Sus scrofa A0A5G2R6H9 (Myosin-10)

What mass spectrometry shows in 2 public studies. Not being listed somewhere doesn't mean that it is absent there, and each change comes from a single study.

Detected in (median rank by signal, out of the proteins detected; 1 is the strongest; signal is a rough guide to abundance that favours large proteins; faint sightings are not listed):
• pancreas; no. 1100 of 6000 (1 study)
• skeletal muscle; no. 2100 of 3000 (1 study)

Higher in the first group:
• skeletal muscle (tibialis cranialis) of 3.5-month-old pigs; Duchenne muscular dystrophy model (DMD exon 52 deletion) vs wild type: 1.9-fold (n=3)